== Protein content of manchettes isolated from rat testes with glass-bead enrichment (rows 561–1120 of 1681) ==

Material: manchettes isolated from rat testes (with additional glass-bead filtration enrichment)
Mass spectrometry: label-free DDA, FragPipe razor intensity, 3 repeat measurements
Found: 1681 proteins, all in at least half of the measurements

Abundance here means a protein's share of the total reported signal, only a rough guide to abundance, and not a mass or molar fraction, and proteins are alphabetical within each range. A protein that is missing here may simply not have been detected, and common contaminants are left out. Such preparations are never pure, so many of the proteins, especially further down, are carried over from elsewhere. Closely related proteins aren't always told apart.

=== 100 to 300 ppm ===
symbol	description
Acad11	Acyl-CoA dehydrogenase family member 11
Acbd5	Acyl-CoA-binding domain-containing protein 5
Acsl3	Fatty acid CoA ligase Acsl3
Aifm1	Apoptosis-inducing factor 1, mitochondrial
Ak1	Adenylate kinase isoenzyme 1
Akap12	A-kinase anchor protein 12
Aktip	AKT-interacting protein
Anxa2	Annexin A2
Ap1b1	AP-1 complex subunit beta-1
Appl2	DCC-interacting protein 13-beta
Arf6	ADP-ribosylation factor 6
Arpc5l	Actin-related protein 2/3 complex subunit 5-like protein
Atp5f1d	ATP synthase F(1) complex subunit delta, mitochondrial
Atp5po	ATP synthase peripheral stalk subunit OSCP, mitochondrial
Atp6v0a1	V-type proton ATPase 116 kDa subunit a 1
Atp6v1b2	V-type proton ATPase subunit B, brain isoform
Bag1	BAG family molecular chaperone regulator 1
Brix1	Ribosome biogenesis protein BRX1 homolog
Bsg	Basigin
Carhsp1	Calcium-regulated heat stable protein 1
Cbr1	Carbonyl reductase [NADPH] 1
Ccdc81	Coiled-coil domain-containing protein 81
Cdc42bpa	Serine/threonine-protein kinase MRCK alpha
Cdc5l	Cell division cycle 5-like protein
Cenpq	Centromere protein Q
Cfap97	Cilia- and flagella-associated protein 97
Cfl1	Cofilin-1
Chd5	Chromodomain-helicase-DNA-binding protein 5
Cimap2	Ciliary microtubule-associated protein 2
Cit	Citron rho-interacting kinase
Clasp2	CLIP-associating protein 2
Cp	Ceruloplasmin
Creld2	Protein disulfide isomerase Creld2
Ctnnb1	Catenin beta-1
Cyp17a1	Steroid 17-alpha-hydroxylase/17,20 lyase
Dars1	Aspartate--tRNA ligase, cytoplasmic
Ddi1	Protein DDI1 homolog 1
Ddx21	Nucleolar RNA helicase 2
Ddx39b	Spliceosome RNA helicase Ddx39b
Ddx4	Probable ATP-dependent RNA helicase DDX4
Dhrs7b	Dehydrogenase/reductase SDR family member 7B
Dnaaf8	Dynein axonemal assembly factor 8
Dnm3	Dynamin-3
Dync2h1	Cytoplasmic dynein 2 heavy chain 1
Dynlrb1	Dynein light chain roadblock-type 1
Efcab3	EF-hand calcium-binding domain-containing protein 3
Eif1a	Eukaryotic translation initiation factor 1A
Eif2b2	Translation initiation factor eIF2B subunit beta
Eif2b4	Translation initiation factor eIF2B subunit delta
Eif3b	Eukaryotic translation initiation factor 3 subunit B
Eif3c	Eukaryotic translation initiation factor 3 subunit C
Eif3d	Eukaryotic translation initiation factor 3 subunit D
Eif4e	Eukaryotic translation initiation factor 4E
Eloc	Elongin-C
Exoc2	Exocyst complex component 2
Exoc3	Exocyst complex component 3
Exoc4	Exocyst complex component 4
Fam98a	Protein FAM98A
Fancd2	Fanconi anemia group D2 protein homolog
Fau	Small ribosomal subunit protein eS30
Fhl1	Four and a half LIM domains protein 1
Fhl5	Four and a half LIM domains protein 5
Fip1l1	Pre-mRNA 3'-end-processing factor FIP1
Fyn	Tyrosine-protein kinase Fyn
Fyttd1	UAP56-interacting factor
Gapdh	Glyceraldehyde-3-phosphate dehydrogenase
Gipc1	PDZ domain-containing protein GIPC1
Glyr1	Cytokine-like nuclear factor N-PAC
Gnai2	Guanine nucleotide-binding protein G(i) subunit alpha-2
Grwd1	Glutamate-rich WD repeat-containing protein 1
Hax1	HCLS1-associated protein X-1
Hdgfl2	Hepatoma-derived growth factor-related protein 2
Hint1	Adenosine 5'-monophosphoramidase HINT1
Hmmr	Hyaluronan-mediated motility receptor
Hsd17b4	Peroxisomal multifunctional enzyme type 2
Hsd3b	3 beta-hydroxysteroid dehydrogenase/Delta 5-->4-isomerase type 2
Ift46	Intraflagellar transport protein 46 homolog
Ik	Protein Red
Inpp5a	Inositol polyphosphate-5-phosphatase A
Insl6	Insulin-like peptide INSL6
Iqcd	Dynein regulatory complex protein 10
Iqcg	Dynein regulatory complex protein 9
Iqsec1	IQ motif and SEC7 domain-containing protein 1
Iqub	IQ motif and ubiquitin-like domain-containing protein
Itm2c	Integral membrane protein 2C
Itsn1	Intersectin-1
Lin7a	Protein lin-7 homolog A
Lrrc18	Leucine-rich repeat-containing protein 18
Lrrc51	Leucine-rich repeat-containing protein 51
Macf1	Microtubule-actin cross-linking factor 1
Magt1	Dolichyl-diphosphooligosaccharide--protein glycosyltransferase subunit MAGT1
Man2c1	Alpha-mannosidase 2C1
Maoa	Amine oxidase [flavin-containing] A
Marcksl1	MARCKS-related protein
Mark2	Serine/threonine-protein kinase MARK2
Mical2	[F-actin]-monooxygenase MICAL2
Mt-nd5	NADH-ubiquinone oxidoreductase chain 5
Mtarc2	Mitochondrial amidoxime reducing component 2
Mybbp1a	Myb-binding protein 1A
Nbr1	Next to BRCA1 gene 1 protein
Ndufa5	NADH dehydrogenase [ubiquinone] 1 alpha subcomplex subunit 5
Nrdc	Nardilysin
Nubp2	Cytosolic Fe-S cluster assembly factor NUBP2
Numb	Protein numb homolog
Nup155	Nuclear pore complex protein Nup155
Nup35	Nucleoporin NUP35
Nup54	Nuclear pore complex protein Nup54
Nup85	Nuclear pore complex protein Nup85
Otub1	Ubiquitin thioesterase OTUB1
Pa2g4	Proliferation-associated protein 2G4
Pacc1	Proton-activated chloride channel
Paf1	RNA polymerase II-associated factor 1 homolog
Park7	Parkinson disease protein 7 homolog
Pcyt1a	Choline-phosphate cytidylyltransferase A
Pdia4	Protein disulfide-isomerase A4
Pdia6	Protein disulfide-isomerase A6
Pds5b	Sister chromatid cohesion protein PDS5 homolog B
Pex14	Peroxisomal membrane protein PEX14
Pfn1	Profilin-1
Pgam2	Phosphoglycerate mutase 2
Ppp1r7	Protein phosphatase 1 regulatory subunit 7
Ppp2r1b	Serine/threonine-protein phosphatase 2A 65 kDa regulatory subunit A beta isoform
Prdx4	Peroxiredoxin-4
Prkra	Interferon-inducible double-stranded RNA-dependent protein kinase activator A
Prm3	Protamine-3
Prss40	Serine protease 40
Psmc1	26S proteasome regulatory subunit 4
Psmc2	26S proteasome regulatory subunit 7
Psmc3	26S proteasome regulatory subunit 6A
Psmc4	26S proteasome regulatory subunit 6B
Psmc5	26S proteasome regulatory subunit 8
Psmd11	26S proteasome non-ATPase regulatory subunit 11
Q3KR64	Uncharacterized protein CXorf49 homolog
Q6AXP4	Uncharacterized protein C2orf81 homolog
Rab1b	Ras-related protein Rab-1B
Rab6a	Ras-related protein Rab-6A
Rac1	Ras-related C3 botulinum toxin substrate 1
Rae1	mRNA export factor
Ralb	Ras-related protein Ral-B
Raver1	Ribonucleoprotein PTB-binding 1
Rbm4b	RNA-binding protein 4B
Rexo5	RNA exonuclease 5
Rnpep	Aminopeptidase B
Rpl30	Large ribosomal subunit protein eL30
Rpl36	Large ribosomal subunit protein eL36
Rps12	Small ribosomal subunit protein eS12
Rps15	Small ribosomal subunit protein uS19
Rps5	Small ribosomal subunit protein uS7
Sanbr	SANT and BTB domain regulator of class switch recombination
Sart1	U4/U6.U5 tri-snRNP-associated protein 1
Scfd1	Sec1 family domain-containing protein 1
Septin2	Septin-2
Septin9	Septin-9
Slc25a1	Tricarboxylate transport protein, mitochondrial
Slc25a11	Mitochondrial 2-oxoglutarate/malate carrier protein
Slc27a1	Long-chain fatty acid transport protein 1
Slc4a1	Band 3 anion transport protein
Smarcd2	SWI/SNF-related matrix-associated actin-dependent regulator of chromatin subfamily D member 2
Spata31	Spermatogenesis-associated protein 31
Spata32	Spermatogenesis-associated protein 32
Spats1	Spermatogenesis-associated serine-rich protein 1
Spcs3	Signal peptidase complex subunit 3
Spef2	Sperm flagellar protein 2
Spice1	Spindle and centriole-associated protein 1
Spmap2l	Sperm microtubule associated protein 2-like
Ssr4	Translocon-associated protein subunit delta
Stim1	Stromal interaction molecule 1
Sycp3	Synaptonemal complex protein 3
Tada3	Transcriptional adapter 3
Tcp11	T-complex protein 11 homolog
Tdrp	Testis development-related protein
Tfam	Transcription factor A, mitochondrial
Timm44	Mitochondrial import inner membrane translocase subunit TIM44
Top1mt	DNA topoisomerase I, mitochondrial
Trafd1	TRAF-type zinc finger domain-containing protein 1
Trim69	E3 ubiquitin-protein ligase TRIM69
Tuba4a	Tubulin alpha-4A chain
Ube2n	Ubiquitin-conjugating enzyme E2 N
Uso1	General vesicular transport factor p115
Vps33a	Vacuolar protein sorting-associated protein 33A
Wbp11	WW domain-binding protein 11
Xpnpep3	Xaa-Pro aminopeptidase 3
Xpo1	Exportin-1
Ybx1	Y-box-binding protein 1
Ywhab	14-3-3 protein beta/alpha

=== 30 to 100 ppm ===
gene	protein
Aard	Alanine- and arginine-rich domain-containing protein
Abca17	ATP-binding cassette sub-family A member 17
Ace	Angiotensin-converting enzyme
Aco2	Aconitate hydratase, mitochondrial
Acot7	Cytosolic acyl coenzyme A thioester hydrolase
Acsl1	Long-chain-fatty-acid--CoA ligase 1
Acsl6	Long-chain-fatty-acid--CoA ligase 6
Actr3	Actin-related protein 3
Actrt1	Actin-related protein T1
Adad1	Adenosine deaminase domain-containing protein 1
Adam1	Disintegrin and metalloproteinase domain-containing protein 1
Agpat4	1-acyl-sn-glycerol-3-phosphate acyltransferase delta
Akap14	A-kinase anchor protein 14
Akap8	A-kinase anchor protein 8
Akr1b1	Aldo-keto reductase family 1 member B1
Aldh3a2	Aldehyde dehydrogenase family 3 member A2
Ap1m1	AP-1 complex subunit mu-1
Arcn1	Coatomer subunit delta
Arfgap2	ADP-ribosylation factor GTPase-activating protein 2
Arfgap3	ADP-ribosylation factor GTPase-activating protein 3
Arhgef7	Rho guanine nucleotide exchange factor 7
Arl13a	ADP-ribosylation factor-like protein 13A
Arl3	ADP-ribosylation factor-like protein 3
Arl8b	ADP-ribosylation factor-like protein 8B
Armt1	Damage-control phosphatase ARMT1
Arvcf	Splicing regulator ARVCF
Atad1	Outer mitochondrial transmembrane helix translocase
Atl3	Atlastin-3
Atp1a1	Sodium/potassium-transporting ATPase subunit alpha-1
Atp5me	ATP synthase F(0) complex subunit e, mitochondrial
Atp5mf	ATP synthase F(0) complex subunit f, mitochondrial
Atp5mk	ATP synthase F(0) complex subunit k, mitochondrial
Atp5pf	ATP synthase peripheral stalk subunit F6, mitochondrial
Atp6ap1	V-type proton ATPase subunit S1
Atp6v1e1	V-type proton ATPase subunit E 1
Atp6v1f	V-type proton ATPase subunit F
Atxn3	Ataxin-3
Baiap2l1	BAR/IMD domain-containing adapter protein 2-like 1
Bdh1	D-beta-hydroxybutyrate dehydrogenase, mitochondrial
Bet1	BET1 homolog
Brd2	Bromodomain-containing protein 2
Bscl2	Seipin
Bud31	Protein BUD31 homolog
Cage1	Cancer-associated gene 1 protein homolog
Camk4	Calcium/calmodulin-dependent protein kinase type IV
Caprin1	Caprin-1
Catip	Ciliogenesis-associated TTC17-interacting protein
Cavin1	Caveolae-associated protein 1
Ccdc65	Dynein regulatory complex subunit 2
Cd36	Platelet glycoprotein 4
Cdc42	Cell division control protein 42 homolog
Cdc73	Parafibromin
Cdk18	Cyclin-dependent kinase 18
Cdyl	Chromodomain Y-like protein
Celf1	CUGBP Elav-like family member 1
Cep19	Centrosomal protein of 19 kDa
Cep57	Centrosomal protein of 57 kDa
Cfap119	Cilia- and flagella-associated protein 119
Cfap206	Cilia- and flagella-associated protein 206
Cfap36	Cilia- and flagella-associated protein 36
Clpb	Mitochondrial disaggregase
Clpx	ATP-dependent clpX-like chaperone, mitochondrial
Clta	Clathrin light chain A
Copb1	Coatomer subunit beta
Copb2	Coatomer subunit beta'
Copg2	Coatomer subunit gamma-2
Cops4	COP9 signalosome complex subunit 4
Cpsf4	Cleavage and polyadenylation specificity factor subunit 4
Cpsf7	Cleavage and polyadenylation specificity factor subunit 7
Cpt1b	Carnitine O-palmitoyltransferase 1, muscle isoform
Crabp1	Cellular retinoic acid-binding protein 1
Creb1	Cyclic AMP-responsive element-binding protein 1
Cs	Citrate synthase, mitochondrial
Csnk1g3	Casein kinase I isoform gamma-3
Cstf1	Cleavage stimulation factor subunit 1
Ctnnbl1	Beta-catenin-like protein 1
Cttn	Src substrate cortactin
Cyb5r1	NADH-cytochrome b5 reductase 1
Cyb5r3	NADH-cytochrome b5 reductase 3
Cyld	Ubiquitin carboxyl-terminal hydrolase CYLD
Cyp2a1	Cytochrome P450 2A1
Dbn1	Drebrin
Ddb1	DNA damage-binding protein 1
Dgka	Diacylglycerol kinase alpha
Dhcr7	7-dehydrocholesterol reductase
Dhx30	ATP-dependent RNA helicase DHX30
Dnaaf1	Dynein axonemal assembly factor 1
Dnah12	Dynein axonemal heavy chain 12
Dnah5	Dynein axonemal heavy chain 5
Dnai4	Dynein axonemal intermediate chain 4
Dnajb9	DnaJ homolog subfamily B member 9
Dnajc10	DnaJ homolog subfamily C member 10
Dnajc3	DnaJ homolog subfamily C member 3
Dnm2	Dynamin-2
Dnmbp	Dynamin-binding protein
Dpy19l1	Protein C-mannosyl-transferase DPY19L1
Dpysl3	Dihydropyrimidinase-related protein 3
Drc1	Dynein regulatory complex protein 1
Dync2li1	Cytoplasmic dynein 2 light intermediate chain 1
Eif2b1	Translation initiation factor eIF2B subunit alpha
Eif2s1	Eukaryotic translation initiation factor 2 subunit 1
Eif3a	Eukaryotic translation initiation factor 3 subunit A
Eif3e	Eukaryotic translation initiation factor 3 subunit E
Eif3h	Eukaryotic translation initiation factor 3 subunit H
Eif4h	Eukaryotic translation initiation factor 4H
Eif5a	Eukaryotic translation initiation factor 5A-1
Eif6	Eukaryotic translation initiation factor 6
Elmod3	ELMO domain-containing protein 3
Elob	Elongin-B
Emc2	ER membrane protein complex subunit 2
Emc3	ER membrane protein complex subunit 3
Emc8	ER membrane protein complex subunit 8
Ephx1	Epoxide hydrolase 1
Faf2	FAS-associated factor 2
Fam221b	Protein FAM221B
Fank1	Fibronectin type 3 and ankyrin repeat domains 1 protein
Farsa	Phenylalanine--tRNA ligase alpha subunit
Fasn	Fatty acid synthase
Fcn1	Ficolin-1
Fga	Fibrinogen alpha chain
Fgb	Fibrinogen beta chain
Fgg	Fibrinogen gamma chain
Fkbp6	Inactive peptidyl-prolyl cis-trans isomerase FKBP6
Fkbp8	Peptidyl-prolyl cis-trans isomerase FKBP8
Flot1	Flotillin-1
Flot2	Flotillin-2
Fn1	Fibronectin
Gas8	Dynein regulatory complex subunit 4
Gclm	Glutamate--cysteine ligase regulatory subunit
Gdi2	Rab GDP dissociation inhibitor beta
Ggn	Gametogenetin
Ggnbp1	Gametogenetin-binding protein 1
Glrx3	Glutaredoxin-3
Gnai3	Guanine nucleotide-binding protein G(i) subunit alpha-3
Gnl3	Guanine nucleotide-binding protein-like 3
Gnpat	Dihydroxyacetone phosphate acyltransferase
Golga2	Golgin subfamily A member 2
Gpat2	Glycerol-3-phosphate acyltransferase 2, mitochondrial
Gsn	Gelsolin
Gsta3	Glutathione S-transferase alpha-3
Gstm7	Glutathione S-transferase Mu 7
Hdgfl3	Hepatoma-derived growth factor-related protein 3
Herc4	Probable E3 ubiquitin-protein ligase HERC4
Hipk4	Homeodomain-interacting protein kinase 4
Hmgcs2	Hydroxymethylglutaryl-CoA synthase, mitochondrial
Hmox1	Heme oxygenase 1
Homer3	Homer protein homolog 3
Hpcal1	Hippocalcin-like protein 1
Hsd17b10	3-hydroxyacyl-CoA dehydrogenase type-2
Hsd17b11	Estradiol 17-beta-dehydrogenase 11
Hspa4	Heat shock 70 kDa protein 4
Hspd1	60 kDa heat shock protein, mitochondrial
Huwe1	E3 ubiquitin-protein ligase HUWE1
Ift22	Intraflagellar transport protein 22 homolog
Ift56	Intraflagellar transport protein 56
Iqca1l	IQ and AAA domain-containing protein 1-like
Kank2	KN motif and ankyrin repeat domain-containing protein 2
Kidins220	Kinase D-interacting substrate of 220 kDa
Kif3c	Kinesin-like protein KIF3C
Klc1	Kinesin light chain 1
Klc3	Kinesin light chain 3
Klc4	Kinesin light chain 4
Lancl1	Glutathione S-transferase LANCL1
Lap3	Cytosol aminopeptidase
Larp7	La-related protein 7
Ldhb	L-lactate dehydrogenase B chain
Lipe	Hormone-sensitive lipase
Lman1	Protein ERGIC-53
Lonp1	Lon protease homolog, mitochondrial
Lpcat3	Lysophospholipid acyltransferase 5
Lrrc34	Leucine-rich repeat-containing protein 34
Lsg1	Large subunit GTPase 1 homolog
Map1lc3b	Microtubule-associated protein 1 light chain 3 beta
Map6	Microtubule-associated protein 6
Mdc1	Mediator of DNA damage checkpoint protein 1
Mdh1	Malate dehydrogenase, cytoplasmic
Mgst1	Microsomal glutathione S-transferase 1
Mink1	Misshapen-like kinase 1
Mpi	Mannose-6-phosphate isomerase
Mpp2	MAGUK p55 subfamily member 2
Msi1	RNA-binding protein Musashi homolog 1
Mta1	Metastasis-associated protein MTA1
Mtdh	Protein LYRIC
Mtfr1	Mitochondrial fission regulator 1
Mtor	Serine/threonine-protein kinase mTOR
Mycbpap	MYCBP-associated protein
Myl4	Myosin light chain 4
Myo10	Unconventional myosin-X
Myo9a	Unconventional myosin-IXa
N4bp3	Nedd4 binding protein 3
Naa11	N-alpha-acetyltransferase 11
Nap1l1	Nucleosome assembly protein 1-like 1
Nap1l4	Nucleosome assembly protein 1-like 4
Nasp	Nuclear autoantigenic sperm protein
Ncbp1	Nuclear cap-binding protein subunit 1
Ndufb1	NADH dehydrogenase [ubiquinone] 1 beta subcomplex subunit 1
Ndufv3	NADH dehydrogenase [ubiquinone] flavoprotein 3, mitochondrial
Nf2	Merlin
Nme2	Nucleoside diphosphate kinase B
Nmt1	Glycylpeptide N-tetradecanoyltransferase 1
Nob1	RNA-binding protein NOB1
Nolc1	Nucleolar and coiled-body phosphoprotein 1
Nsf	Vesicle-fusing ATPase
Nup107	Nuclear pore complex protein Nup107
Nup153	Nuclear pore complex protein Nup153
Nup50	Nuclear pore complex protein Nup50
Nup88	Nuclear pore complex protein Nup88
Odad1	Outer dynein arm-docking complex subunit 1
Ogdh	2-oxoglutarate dehydrogenase complex component E1
P16391	RT1 class I histocompatibility antigen, AA alpha chain
P4hb	Protein disulfide-isomerase
P56571	ES1 protein homolog, mitochondrial
Pacs1	Phosphofurin acidic cluster sorting protein 1
Parl	Presenilin-associated rhomboid-like protein, mitochondrial
Pecr	Peroxisomal trans-2-enoyl-CoA reductase
Pes1	Pescadillo homolog
Pfkm	ATP-dependent 6-phosphofructokinase, muscle type
Pgrmc1	Membrane-associated progesterone receptor component 1
Phf5a	PHD finger-like domain-containing protein 5A
Pi4ka	Phosphatidylinositol 4-kinase alpha
Pip4p1	Type 1 phosphatidylinositol 4,5-bisphosphate 4-phosphatase
Plcb1	1-phosphatidylinositol 4,5-bisphosphate phosphodiesterase beta-1
Plekho1	Pleckstrin homology domain-containing family O member 1
Plrg1	Pleiotropic regulator 1
Pmpca	Mitochondrial-processing peptidase subunit alpha
Polb	DNA polymerase beta
Polr2e	DNA-directed RNA polymerases I, II, and III subunit RPABC1
Pomt1	Protein O-mannosyl-transferase 1
Ppef1	Serine/threonine-protein phosphatase with EF-hands 1
Ppp1ca	Serine/threonine-protein phosphatase PP1-alpha catalytic subunit
Ppp1cb	Serine/threonine-protein phosphatase PP1-beta catalytic subunit
Ppp1r12a	Protein phosphatase 1 regulatory subunit 12A
Ppp1r9a	Neurabin-1
Ppp1r9b	Neurabin-2
Ppp2r3c	Serine/threonine-protein phosphatase 2A regulatory subunit B'' subunit gamma
Ppp6c	Serine/threonine-protein phosphatase 6 catalytic subunit
Ppt1	Palmitoyl-protein thioesterase 1
Prdm2	PR domain zinc finger protein 2
Prdx1	Peroxiredoxin-1
Prdx5	Peroxiredoxin-5, mitochondrial
Prp4k	Serine/threonine-protein kinase PRP4 homolog
Prrc2a	Protein PRRC2A
Prss54	Inactive serine protease 54
Psma1	Proteasome subunit alpha type-1
Psma3	Proteasome subunit alpha type-3
Psma4	Proteasome subunit alpha type-4
Psma5	Proteasome subunit alpha type-5
Psma6	Proteasome subunit alpha type-6
Psma7	Proteasome subunit alpha type-7
Psmb3	Proteasome subunit beta type-3
Psmb4	Proteasome subunit beta type-4
Psmd1	26S proteasome non-ATPase regulatory subunit 1
Psmd13	26S proteasome non-ATPase regulatory subunit 13
Ptpn1	Tyrosine-protein phosphatase non-receptor type 1
Puf60	Poly(U)-binding-splicing factor PUF60
Pura	Transcriptional activator protein Pur-alpha
Q00728	Histone H2A type 4
Q5XIU7	Uncharacterized protein C1orf105 homolog
Qars1	Glutamine--tRNA ligase
Qki	KH domain-containing RNA-binding protein QKI
Rab14	Ras-related protein Rab-14
Rab21	Ras-related protein Rab-21
Ralbp1	RalA-binding protein 1
Rbm10	RNA-binding protein 10
Rbm42	RNA-binding protein 42
Rbm44	RNA-binding protein 44
Rbm45	RNA-binding protein 45
Rbmx	RNA-binding motif protein, X chromosome
Rec8	Meiotic recombination protein REC8 homolog
Recql	ATP-dependent DNA helicase Q1
Rer1	Protein RER1
Rhcg	Ammonium transporter Rh type C
Rhoa	Transforming protein RhoA
Ripor2	Rho family-interacting cell polarization regulator 2
Rpl29	Large ribosomal subunit protein eL29
Rps10	Small ribosomal subunit protein eS10
Rps28	Small ribosomal subunit protein eS28
Rps6ka1	Ribosomal protein S6 kinase alpha-1
Rras	Ras-related protein R-Ras
Rsph10b	Radial spoke head 10 homolog B
Sdcbp	Syntenin-1
Sdha	Succinate dehydrogenase [ubiquinone] flavoprotein subunit, mitochondrial
Sec11c	Signal peptidase complex catalytic subunit SEC11C
Sec61a1	Protein transport protein Sec61 subunit alpha isoform 1
Selenos	Selenoprotein S
Selenot	Thioredoxin reductase-like selenoprotein T
Sgf29	SAGA-associated factor 29
Sgpl1	Sphingosine-1-phosphate lyase 1
Sh3glb1	Endophilin-B1
Sil1	Nucleotide exchange factor SIL1
Sipa1l1	Signal-induced proliferation-associated 1-like protein 1
Skic8	Superkiller complex protein 8
Slc16a1	Monocarboxylate transporter 1
Slc25a13	Electrogenic aspartate/glutamate antiporter SLC25A13, mitochondrial
Slc25a19	Mitochondrial thiamine pyrophosphate carrier
Slc25a30	Kidney mitochondrial carrier protein 1
Slc39a7	Zinc transporter SLC39A7
Slc3a2	Amino acid transporter heavy chain SLC3A2
Slc7a5	Large neutral amino acids transporter small subunit 1
Smarca4	SWI/SNF-related matrix-associated actin-dependent regulator of chromatin subfamily A member 4
Smarce1	SWI/SNF-related matrix-associated actin-dependent regulator of chromatin subfamily E member 1
Smc1a	Structural maintenance of chromosomes protein 1A
Snap23	Synaptosomal-associated protein 23
Sort1	Sortilin
Spast	Spastin
Spata21	Spermatogenesis-associated protein 21
Spmap2	Sperm microtubule associated protein 2
Spz1	Spermatogenic leucine zipper protein 1
Srp54	Signal recognition particle subunit SRP54
Srprb	Signal recognition particle receptor subunit beta
Ssbp1	Single-stranded DNA-binding protein, mitochondrial
Ssx2ip	Afadin- and alpha-actinin-binding protein
Stag3	Cohesin subunit SA-3
Stk11	Serine/threonine-protein kinase STK11
Stk39	STE20/SPS1-related proline-alanine-rich protein kinase
Stoml2	Stomatin-like protein 2, mitochondrial
Stpg1	O(6)-methylguanine-induced apoptosis 2
Strada	STE20-related kinase adapter protein alpha
Strbp	Spermatid perinuclear RNA-binding protein
Stx12	Syntaxin-12
Stx17	Syntaxin-17
Stx18	Syntaxin-18
Sub1	Activated RNA polymerase II transcriptional coactivator p15
Sugt1	Protein SGT1 homolog
Supt20h	Transcription factor SPT20 homolog
Syce1	Synaptonemal complex central element protein 1
Sycp2	Synaptonemal complex protein 2
Taok1	Serine/threonine-protein kinase TAO1
Taok2	Serine/threonine-protein kinase TAO2
Taok3	Serine/threonine-protein kinase TAO3
Tax1bp1	Tax1-binding protein 1 homolog
Tbl3	Transducin beta-like protein 3
Tdrd5	Tudor domain-containing protein 5
Tex47	Testis-expressed protein 47
Tgm2	Protein-glutamine gamma-glutamyltransferase 2
Thoc5	THO complex subunit 5 homolog
Timm13	Mitochondrial import inner membrane translocase subunit Tim13
Tm9sf2	Transmembrane 9 superfamily member 2
Tmed7	Transmembrane emp24 domain-containing protein 7
Tmem38b	Trimeric intracellular cation channel type B
Tmod1	Tropomodulin-1
Tmx2	Thioredoxin-related transmembrane protein 2
Tomm70	Mitochondrial import receptor subunit TOM70
Tpp1	Tripeptidyl-peptidase 1
Tpt1	Translationally-controlled tumor protein
Trap1	Heat shock protein 75 kDa, mitochondrial
Trim17	E3 ubiquitin-protein ligase TRIM17
Tsga10	Testis-specific gene 10 protein
Ttc29	Tetratricopeptide repeat protein 29
Tubg1	Tubulin gamma-1 chain
Txndc8	Thioredoxin domain-containing protein 8
Ube2d3	Ubiquitin-conjugating enzyme E2 D3
Ubqlnl	Ubiquilin-like protein
Ubr4	E3 ubiquitin-protein ligase UBR4
Ubtd1	Ubiquitin domain-containing protein 1
Ubtf	Nucleolar transcription factor 1
Ubxn11	UBX domain-containing protein 11
Ugt1a1	UDP-glucuronosyltransferase 1A1
Usp16	Ubiquitin carboxyl-terminal hydrolase 16
Usp2	Ubiquitin carboxyl-terminal hydrolase 2
Vamp3	Vesicle-associated membrane protein 3
Vipas39	Spermatogenesis-defective protein 39 homolog
Vps33b	Vacuolar protein sorting-associated protein 33B
Vps4a	Vacuolar protein sorting-associated protein 4A
Wdr12	Ribosome biogenesis protein WDR12
Wdr5	WD repeat-containing protein 5
Xpnpep1	Xaa-Pro aminopeptidase 1
Xrcc1	DNA repair protein XRCC1
Yif1b	Protein YIF1B
Ylpm1	YLP motif-containing protein 1
Ywhag	14-3-3 protein gamma
Zc3h14	Zinc finger CCCH domain-containing protein 14
Zc3h18	Zinc finger CCCH domain-containing protein 18
Zfr	Zinc finger RNA-binding protein
Zwint	Outer kinetochore KNL1 complex subunit ZWINT